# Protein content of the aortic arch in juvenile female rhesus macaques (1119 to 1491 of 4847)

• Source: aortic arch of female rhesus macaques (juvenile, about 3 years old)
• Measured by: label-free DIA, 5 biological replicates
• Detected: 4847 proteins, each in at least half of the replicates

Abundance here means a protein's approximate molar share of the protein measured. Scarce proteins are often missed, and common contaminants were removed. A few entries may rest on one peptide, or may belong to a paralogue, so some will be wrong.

Rank	Gene or accession	Protein name	Abundance (ppm)	Seen in
1119	RPL6	60S ribosomal protein L6	33	5/5
1120	RHOT1	Mitochondrial Rho GTPase	33	5/5
1121	A0A1D5R7W5		33	5/5
1122	ACTR1B	Actin related protein 1B	33	5/5
1123	EGK_07118	Thymocyte nuclear protein 1	33	5/5
1124	EGK_10517	Cytochrome c oxidase subunit 7A1, mitochondrial	33	5/5
1125	NDUFA5	NADH dehydrogenase [ubiquinone] 1 alpha subcomplex subunit 5	33	5/5
1126	AKR7L	Aldo-keto reductase family 7, member A2 (aflatoxin aldehyde reductase)	33	5/5
1127	ERLIN2	Erlin	33	5/5
1128	NAP1L4	Nucleosome assembly protein 1 like 4	33	5/5
1129	SCP2	Sterol carrier protein 2	33	5/5
1130	EGK_11536	ADP-ribosylation factor	33	5/5
1131	CYC1	Cytochrome c1, heme protein, mitochondrial	33	5/5
1132	NDUFA13	NADH dehydrogenase [ubiquinone] 1 alpha subcomplex subunit 13	33	5/5
1133	SUCLA2	Succinate--CoA ligase [ADP-forming] subunit beta, mitochondrial	32	5/5
1134	SEPTIN11	Septin	32	5/5
1135	UBE2M	NEDD8-conjugating enzyme UBC12	32	5/5
1136	VPS4A	Beta-2-syntrophin	32	5/5
1137	LOC705696	Eukaryotic translation initiation factor 3 subunit C	32	5/5
1138	SSB	La ribonucleoprotein	32	5/5
1139	PRPSAP1	Phosphoribosyl pyrophosphate synthase-associated protein 1	32	5/5
1140	GNAI3	G protein subunit alpha i3	32	5/5
1141	EGK_02625	Mitochondrial antiviral-signaling protein	32	5/5
1142	PRDX4	thioredoxin-dependent peroxiredoxin	32	5/5
1143	RTRAF	RNA transcription, translation and transport factor protein	32	5/5
1144	A0A1D5R5M1		32	5/5
1145	TIMP1	Metalloproteinase inhibitor 1	32	5/5
1146	GBE1	1,4-alpha-glucan-branching enzyme	32	5/5
1147	ALDH1A3	Aldehyde dehydrogenase 1 family member A3	32	5/5
1148	BAG3	BAG family molecular chaperone regulator 3	32	5/5
1149	ATP5I	ATP synthase F(0) complex subunit e, mitochondrial	32	5/5
1150	ALDH7A1	Alpha-aminoadipic semialdehyde dehydrogenase	32	5/5
1151	NUDT3	Small ribosomal subunit protein eS10	32	5/5
1152	SNTB1	Beta-1-syntrophin	32	5/5
1153	ATP5PD	ATP synthase peripheral stalk subunit d	32	5/5
1154	PCBD1	Pterin-4-alpha-carbinolamine dehydratase	32	5/5
1155	A0A1D5Q4F9		32	5/5
1156	ISOC1	Isochorismatase domain-containing protein 1	32	5/5
1157	A0A1D5QWN5	Ig-like domain-containing protein	32	4/5
1158	ACSL1	Long-chain-fatty-acid--CoA ligase	32	5/5
1159	A0A1D5QPP4		32	5/5
1160	MAMDC2	MAM domain-containing protein 2	32	5/5
1161	A0A1D5QGI9		32	5/5
1162	L1CAM	Neural cell adhesion molecule L1	32	5/5
1163	RUVBL2	RuvB-like helicase	32	5/5
1164	ANP32A	Acidic leucine-rich nuclear phosphoprotein 32 family member	32	5/5
1165	EGK_00189	phosphopyruvate hydratase	32	5/5
1166	LOC694781	Uncharacterized protein	31	5/5
1167	LOC696134	Uncharacterized protein	31	5/5
1168	ADD1	Alpha-adducin	31	5/5
1169	SLC44A2	Choline transporter-like protein	31	5/5
1170	LNPEP	Leucyl-cystinyl aminopeptidase	31	5/5
1171	IGFBP5	Insulin-like growth factor-binding protein 5	31	5/5
1172	AK2	Adenylate kinase 2, mitochondrial	31	5/5
1173	A0A1D5QKU8		31	5/5
1174	ENSA	Alpha-endosulfine	31	5/5
1175	BCAM	Basal cell adhesion molecule	31	5/5
1176	TXNL1	Thioredoxin-like protein 1	31	5/5
1177	ACOT9	Acyl-CoA thioesterase 9	31	5/5
1178	F6W271		31	5/5
1179	MYO9B	Myosin-IXb isoform 1	31	5/5
1180	C5	Complement C5	31	5/5
1181	A1BG	Alpha-1-B glycoprotein	31	4/5
1182	A0A1D5QG31		31	5/5
1183	PCOLCE	Procollagen C-endopeptidase enhancer 1	31	5/5
1184	EGK_01855	Niban 1/2/3 domain-containing protein	31	5/5
1185	A0A1D5Q4K0		31	5/5
1186	PPP2R2A	Serine/threonine-protein phosphatase 2A 55 kDa regulatory subunit B	31	5/5
1187	PPA2	Inorganic pyrophosphatase	31	5/5
1188	KARS	Lysine--tRNA ligase	31	5/5
1189	RALY	RALY heteroous nuclear ribonucleoprotein	30	5/5
1190	AIP	peptidylprolyl isomerase	30	5/5
1191	HBG	Hemoglobin subunit gamma	30	4/5
1192	PRPSAP2	Phosphoribosyl pyrophosphate synthase-associated protein 2	30	5/5
1193	F7CLE6		30	5/5
1194	UFC1	Ubiquitin-fold modifier-conjugating enzyme 1	30	5/5
1195	EGK_09938	Endophilin-A2	30	5/5
1196	PLD2	Phospholipase	30	5/5
1197	F7CVX8		30	5/5
1198	F6TLR3		30	5/5
1199	APOBEC2	mRNA(cytosine(6666)) deaminase	30	5/5
1200	HRSP12	2-iminobutanoate/2-iminopropanoate deaminase	30	5/5
1201	KLB	Klotho beta	30	5/5
1202	A0A1D5Q585		30	5/5
1203	SNX1	Sorting nexin-1	30	5/5
1204	MAOB	Amine oxidase	30	5/5
1205	PAFAH1B3	Platelet-activating factor acetylhydrolase IB subunit alpha1	30	5/5
1206	A0A1D5R2J4		30	5/5
1207	EGK_17166	Clathrin light chain	30	5/5
1208	GSTT1	glutathione transferase	30	5/5
1209	LRRC47	Leucine-rich repeat-containing protein 47	30	5/5
1210	TMED9	Transmembrane emp24 domain-containing protein 9	30	5/5
1211	EIF3I	Eukaryotic translation initiation factor 3 subunit I	30	5/5
1212	PTBP1	Polypyrimidine tract-binding protein 1	30	5/5
1213	A0A1D5QZG2		30	5/5
1214	A0A1D5QG24		30	5/5
1215	C1S	Complement C1s subcomponent	30	5/5
1216	UBE2I	Ubiquitin conjugating enzyme E2 I	29	5/5
1217	EGK_20384	Peptidyl-prolyl cis-trans isomerase D	29	5/5
1218	EGK_14797	Man1/Src1-like C-terminal domain-containing protein	29	5/5
1219	A0A1D5QQL7		29	5/5
1220	LOC693357	Collagen alpha-4(VI) chain-like	29	5/5
1221	A0A1D5Q6M9		29	5/5
1222	A0A1D5QL29		29	5/5
1223	A0A1D5QUH2		29	5/5
1224	NXN	Nucleoredoxin	29	5/5
1225	FDPS	Farnesyl pyrophosphate synthase	29	5/5
1226	RRBP1	Ribosome-binding protein 1	29	5/5
1227	USO1	General vesicular transport factor p115	29	5/5
1228	COPG1	Coatomer subunit gamma	29	5/5
1229	TMEM167A	Protein kish	29	5/5
1230	PSMD14	26S proteasome non-ATPase regulatory subunit 14	29	5/5
1231	MYOZ2	Myozenin 2	29	5/5
1232	LIMS2	LIM and senescent cell antigen-like-containing domain protein	29	5/5
1233	A0A1D5Q7J2		29	5/5
1234	KPNB1	Importin subunit beta-1	29	5/5
1235	A0A1D5Q5N1		29	5/5
1236	EGK_10268	Tropomyosin alpha-4 chain	28	5/5
1237	SORBS2	Sorbin and SH3 domain containing 2	28	5/5
1238	A0A1D5QQW6		28	5/5
1239	EGK_09900	Nuclear factor 1	28	5/5
1240	RTN3	Reticulon	28	5/5
1241	EIF3A	Eukaryotic translation initiation factor 3 subunit A	28	5/5
1242	GYS2	Glycogen [starch] synthase	28	5/5
1243	ARHGEF40	Rho guanine nucleotide exchange factor 40	28	5/5
1244	EGK_13111	Adenine phosphoribosyltransferase	28	5/5
1245	F7AD80		28	5/5
1246	IPO7	Importin 7	28	5/5
1247	A0A1D5R749		28	5/5
1248	RHOA	Ras homolog family member A	28	5/5
1249	CNDP1	Cytosolic non-specific dipeptidase	28	5/5
1250	MATR3	Matrin-3	28	5/5
1251	AP2A2	AP-2 complex subunit alpha	28	5/5
1252	HINT1	Histidine triad nucleotide-binding protein 1	28	5/5
1253	A0A1D5Q7M1		28	5/5
1254	EGK_02840	Ig-like domain-containing protein	28	5/5
1255	ADSSL1	Adenylosuccinate synthetase isozyme 1	28	5/5
1256	SLC38A10	Solute carrier family 38 member 10	28	5/5
1257	F7FPV8	Kringle domain-containing protein	28	4/5
1258	EGK_19726	SEC24 homolog C, COPII coat complex component	27	5/5
1259	RPL7A	60S ribosomal protein L7a	27	5/5
1260	IL34	Interleukin-34	27	5/5
1261	GET3	Guided entry of tail-anchored proteins factor 3, ATPase	27	5/5
1262	ADSS2	Adenylosuccinate synthetase isozyme 2	27	5/5
1263	AP1B1	AP complex subunit beta	27	5/5
1264	SPR	Sepiapterin reductase	27	5/5
1265	EGK_18009	Protein arginine N-methyltransferase 5	27	5/5
1266	EGK_16573	Transportin-1	27	5/5
1267	IGFBP6	Insulin-like growth factor-binding protein 6	27	5/5
1268	PURB	Purine rich element binding protein B	27	5/5
1269	GYG1	glycogenin glucosyltransferase	27	5/5
1270	LRRN4CL	LRRN4 C-terminal like	27	5/5
1271	ATP6V1B2	Vacuolar proton pump subunit B	27	5/5
1272	G7MTQ3		27	5/5
1273	C1QB	Complement C1q B chain	27	5/5
1274	EGK_03786	Proliferation-associated protein 2G4	27	5/5
1275	A0A0H4LFN4	Immunglobulin light chain variable region	27	5/5
1276	CCDC6	Coiled-coil domain containing 6	27	5/5
1277	ZC3H12A	Zinc finger CCCH-type containing 12A	27	4/5
1278	A0A1D5QJB5		27	5/5
1279	PER1	Period circadian regulator 1	27	5/5
1280	G7N6Y5	Glycerol-3-phosphate dehydrogenase [NAD(+)]	27	5/5
1281	EGK_01062	Adenosylhomocysteinase	27	5/5
1282	CFAP44	Cilia- and flagella-associated protein 44	27	3/5
1283	IARS	Isoleucine--tRNA ligase, cytoplasmic	27	5/5
1284	RTCB	RNA-splicing ligase RtcB homolog	27	5/5
1285	EGK_03470	Complex 1 LYR protein domain-containing protein	26	4/5
1286	SNX29	Sorting nexin 29	26	5/5
1287	ENPP1	Ectonucleotide pyrophosphatase/phosphodiesterase family member 1	26	5/5
1288	CS	Citrate synthase	26	5/5
1289	PFDN2	Prefoldin subunit 2	26	5/5
1290	ADAMTS2	ADAM metallopeptidase with thrombospondin type 1 motif 2	26	4/5
1291	A0A1D5Q761		26	4/5
1292	ALDH1L1	10-formyltetrahydrofolate dehydrogenase	26	5/5
1293	A0A1D5QUI1		26	5/5
1294	PRKAA1	5'-AMP-activated protein kinase catalytic subunit alpha-1	26	5/5
1295	EGK_08060	Mitochondrial 2-oxoglutarate/malate carrier protein	26	5/5
1296	F7G345		26	5/5
1297	F7BA07		26	5/5
1298	F7FBU3		26	5/5
1299	PSMD2	26S proteasome non-ATPase regulatory subunit 2	26	5/5
1300	EGK_08854	C-type mannose receptor 2	26	5/5
1301	A0A1D5Q6B6	Large ribosomal subunit protein eL24	26	5/5
1302	PICALM	Phosphatidylinositol-binding clathrin assembly protein	26	5/5
1303	DAZAP1	Cold-inducible RNA-binding protein	26	5/5
1304	F2	Prothrombin	26	5/5
1305	A0A1D5R6H8		26	5/5
1306	EIF2S3	protein-synthesizing GTPase	26	5/5
1307	RNF123	E3 ubiquitin-protein ligase RNF123	26	5/5
1308	F6YVQ2		26	5/5
1309	MYOF	Myoferlin	26	5/5
1310	A0A1D5QYU1	Selenoprotein P N-terminal domain-containing protein	26	5/5
1311	NHLRC2	NHL repeat-containing protein 2	26	5/5
1312	F6S139		26	5/5
1313	SF3B3	Splicing factor 3B subunit 3	26	5/5
1314	HIP1	Huntingtin-interacting protein 1	26	5/5
1315	A0A1D5RAI3		26	5/5
1316	GPNMB	Transmembrane glycoprotein NMB	26	5/5
1317	EGK_20902	Cohesin subunit SA	26	5/5
1318	EGK_00495	KH domain-containing, RNA-binding, signal transduction-associated protein 1	26	5/5
1319	LEMD2	LEM domain-containing protein 2	26	5/5
1320	ARHGDIA	Rho GDP-dissociation inhibitor 1	26	5/5
1321	EPS15L1	Epidermal growth factor receptor substrate 15-like 1	25	5/5
1322	MAP3K3	mitogen-activated protein kinase kinase kinase	25	5/5
1323	TAGLN3	Transgelin	25	5/5
1324	F6V585		25	5/5
1325	C1QTNF5	Complement C1q tumor necrosis factor-related protein 5	25	5/5
1326	WASF2	Wiskott-Aldrich syndrome protein family member	25	5/5
1327	A0A1D5RG16		25	5/5
1328	EGK_06964	Probable ATP-dependent RNA helicase DDX6	25	5/5
1329	ATP6V1A	V-type proton ATPase catalytic subunit A	25	5/5
1330	DHX15	ATP-dependent RNA helicase DHX15	25	5/5
1331	F7GNS6		25	5/5
1332	EGK_03771	SAP domain-containing ribonucleoprotein	25	5/5
1333	A0A1D5QGA4		25	5/5
1334	A0A1D5RIA2		25	5/5
1335	GPHN	Gephyrin	25	5/5
1336	YARS1	Tyrosine--tRNA ligase	25	5/5
1337	NMRAL1	NmrA-like family domain-containing protein 1	25	5/5
1338	CASC4	Protein GOLM2	25	5/5
1339	G7NEN3		25	5/5
1340	HEXB	Beta-hexosaminidase	25	5/5
1341	EGK_09520	Gamma-soluble NSF attachment protein	25	5/5
1342	CMAS	N-acylneuraminate cytidylyltransferase	25	5/5
1343	A0A1D5RJ46		25	5/5
1344	FKBP9	peptidylprolyl isomerase	25	5/5
1345	F7H802		25	5/5
1346	A0A1D5Q193		25	5/5
1347	F6WPP9		25	5/5
1348	F7E6U0		25	5/5
1349	F6QDT4		25	5/5
1350	A0A1D5Q8Z6		25	5/5
1351	PSMD11	26S proteasome non-ATPase regulatory subunit 11	25	5/5
1352	SAMHD1	Deoxynucleoside triphosphate triphosphohydrolase SAMHD1	24	5/5
1353	F7GJF0		24	5/5
1354	EGK_18824	Glutathione reductase	24	5/5
1355	EGK_07498	Endoplasmic reticulum resident protein 44	24	5/5
1356	C8A	Complement C8 alpha chain	24	5/5
1357	TMEM245	Transmembrane protein 245	24	5/5
1358	A0A1D5QEJ1		24	5/5
1359	A0A1D5Q4D0		24	5/5
1360	PACSIN2	ADP ribosylation factor GTPase activating protein 3	24	5/5
1361	PLPP3	Phospholipid phosphatase 3	24	5/5
1362	EGK_10563	26S proteasome non-ATPase regulatory subunit 8	24	5/5
1363	XPO1	Exportin-1	24	5/5
1364	MAP7D2	MAP7 domain containing 2	24	3/5
1365	WISP2	CCN family member 5	24	5/5
1366	SUN2	SUN domain-containing protein 2 isoform b	24	5/5
1367	H9H523	Ig-like domain-containing protein	24	5/5
1368	EGK_16782	Lysyl oxidase homolog	24	5/5
1369	CD34	CD34 molecule	24	5/5
1370	DNM3	Dynamin-3	24	5/5
1371	EGK_15520	SPARC related modular calcium binding 2	24	5/5
1372	NIT1	Deaminated glutathione amidase	24	5/5
1373	F6QY71		24	5/5
1374	LYNX1	Ly-6/neurotoxin-like protein 1	24	5/5
1375	DNAH5	Dynein axonemal heavy chain 5	24	5/5
1376	CYFIP1	Cytoplasmic FMR1-interacting protein 1 isoform a	24	5/5
1377	NARS1	Asparagine--tRNA ligase, cytoplasmic	24	5/5
1378	EGK_20776	Myelin proteolipid protein	24	5/5
1379	SRPX	Sushi repeat containing protein X-linked	24	5/5
1380	NES	Nestin	24	5/5
1381	A0A1D5Q4Q7		24	5/5
1382	HPRT1	Hypoxanthine phosphoribosyltransferase	24	5/5
1383	LCP1	Lymphocyte cytosolic protein 1	24	5/5
1384	A0A1D5QBE1		23	5/5
1385	F6SSZ5		23	5/5
1386	A0A1D5QDY1		23	5/5
1387	DERL1	Derlin	23	5/5
1388	F6RSH7		23	5/5
1389	A0A1D5RDC1		23	5/5
1390	F7BA16		23	5/5
1391	F6YSK1	Ig-like domain-containing protein	23	5/5
1392	WDR12	Ribosome biogenesis protein WDR12	23	4/5
1393	A0A1D5R940	Ig-like domain-containing protein	23	3/5
1394	MGST3	Glutathione S-transferase 3, mitochondrial	23	5/5
1395	HRCT1	Histidine rich carboxyl terminus 1	23	5/5
1396	GULP1	PTB domain-containing engulfment adapter protein 1	23	5/5
1397	TWF2	Twinfilin actin binding protein 2	23	5/5
1398	FARSB	Phenylalanine--tRNA ligase beta subunit	23	5/5
1399	NUBP1	Cytosolic Fe-S cluster assembly factor NUBP1	23	5/5
1400	F7GJL7		23	5/5
1401	DBN1	Drebrin	23	5/5
1402	TMX4	Thioredoxin related transmembrane protein 4	23	5/5
1403	A0A1D5QG28		23	5/5
1404	H9H2U1		23	5/5
1405	GLG1	Golgi apparatus protein 1	23	5/5
1406	A0A1D5Q490		23	4/5
1407	FUCA1	Tissue alpha-L-fucosidase	23	5/5
1408	A0A1D5REJ0		23	5/5
1409	NME3	Nucleoside diphosphate kinase	23	5/5
1410	SLC22A3	Solute carrier family 22 member 3	23	4/5
1411	CENPV	Centromere protein V	23	5/5
1412	A0A1D5QUX5		23	5/5
1413	FNDC1	Fibronectin type III domain-containing protein 1	23	5/5
1414	GSTA4	glutathione transferase	23	5/5
1415	F12	Coagulation factor XII	23	5/5
1416	CSE1L	Exportin-2	23	5/5
1417	A0A0H4LFI5	Immunglobulin light chain variable region	23	5/5
1418	A0A1D5R167		23	5/5
1419	A0A1D5RFA2		23	5/5
1420	A0A1D5Q7F7		23	5/5
1421	ADD3	Gamma-adducin isoform a	23	5/5
1422	DNAJB1	DnaJ heat shock protein family (Hsp40) member B1	23	5/5
1423	CROCC	Ciliary rootlet coiled-coil, rootletin	23	5/5
1424	A0A1D5Q8V1		23	5/5
1425	A0A1D5RB13		23	5/5
1426	USMG5	Up-regulated during skeletal muscle growth protein 5	22	5/5
1427	A0A1D5QPG0		22	5/5
1428	WARS1	Solute carrier family 25 member 47	22	5/5
1429	APOA4	Apolipoprotein A-IV	22	5/5
1430	RHOB	Rho-related GTP-binding protein RhoB	22	5/5
1431	NCAM1	Neural cell adhesion molecule 1	22	5/5
1432	EGK_15656	Large ribosomal subunit protein uL6	22	5/5
1433	RAB10	small monomeric GTPase	22	5/5
1434	UBQLN1	Ubiquilin 1	22	5/5
1435	STK26	Serine/threonine-protein kinase 26	22	5/5
1436	EDF1	Endothelial differentiation-related factor 1	22	5/5
1437	RAA1	Angiogenin	22	5/5
1438	LRRC59	Leucine-rich repeat-containing protein 59	22	5/5
1439	F7ERJ8		22	5/5
1440	UTRN	Utrophin	22	5/5
1441	PITPNA	Phosphatidylinositol transfer protein alpha isoform	22	5/5
1442	LMNB1	Lamin B1	22	5/5
1443	MTCH2	Mitochondrial carrier homolog 2	22	5/5
1444	LRPPRC	Leucine-rich PPR motif-containing protein, mitochondrial	22	5/5
1445	A0A1D5Q0D8		22	5/5
1446	HDGF	Heparin binding growth factor	22	5/5
1447	THTPA	Thiamine-triphosphatase	22	5/5
1448	EPRS1	Glutamyl-prolyl-tRNA synthetase 1	22	5/5
1449	F6VY60		22	5/5
1450	A0A1D5Q9P4		22	5/5
1451	F7GF27		22	5/5
1452	FBL	Fibrillarin	22	5/5
1453	ITGB5	Integrin beta	22	5/5
1454	QARS1	Glutamine--tRNA ligase	22	5/5
1455	ACADS	Short-chain specific acyl-CoA dehydrogenase, mitochondrial	22	5/5
1456	A0A1D5QBE0		22	5/5
1457	PSMB5	Proteasome subunit beta	22	5/5
1458	PSMD6	26S proteasome non-ATPase regulatory subunit 6	22	5/5
1459	PBXIP1	Pre-B-cell leukemia transcription factor-interacting protein 1	22	5/5
1460	C14H11orf68	Basophilic leukemia-expressed protein Bles03	22	5/5
1461	H1-10	H1.10 linker histone	22	5/5
1462	AKAP12	A-kinase anchoring protein 12	22	5/5
1463	PRTFDC1	Hypoxanthine phosphoribosyltransferase	22	5/5
1464	EGK_10578	Delta(3,5)-Delta(2,4)-dienoyl-CoA isomerase, mitochondrial	21	5/5
1465	GMPPA	Mannose-1-phosphate guanylyltransferase regulatory subunit alpha	21	5/5
1466	LOC706480	Nucleosome assembly protein 1-like 1	21	5/5
1467	G7NSK0		21	5/5
1468	CHMP1B	Charged multivesicular body protein 1b	21	5/5
1469	FXR1	RNA-binding protein FXR1	21	5/5
1470	VPS13C	Vacuolar protein sorting 13 homolog C	21	5/5
1471	A0A0H4LVG0	Immunglobulin light chain variable region	21	4/5
1472	NONO	Non-POU domain-containing octamer-binding protein	21	5/5
1473	F6ZLW0		21	5/5
1474	PRKDC	DNA-dependent protein kinase catalytic subunit	21	5/5
1475	HYOU1	Hypoxia up-regulated protein 1	21	5/5
1476	F6V6S9		21	5/5
1477	NCKAP1	Nck-associated protein 1	21	5/5
1478	TST	Sulfurtransferase	21	5/5
1479	STAT3	Signal transducer and activator of transcription	21	5/5
1480	A0A1D5R4A9		21	5/5
1481	F7H4L0		21	5/5
1482	EGK_18389	Acylphosphatase	21	5/5
1483	S100A16	Protein S100	21	5/5
1484	ELOC	Elongin-C	21	5/5
1485	DAPK3	non-specific serine/threonine protein kinase	21	5/5
1486	F7HEQ3		21	5/5
1487	ATP2B1	Calcium-transporting ATPase	21	5/5
1488	ATP6V0D1	V-type proton ATPase subunit	21	5/5
1489	TIMP3	Metalloproteinase inhibitor 3	21	5/5
1490	REEP5	Receptor expression-enhancing protein	21	5/5
1491	ALDH3A2	Aldehyde dehydrogenase	21	5/5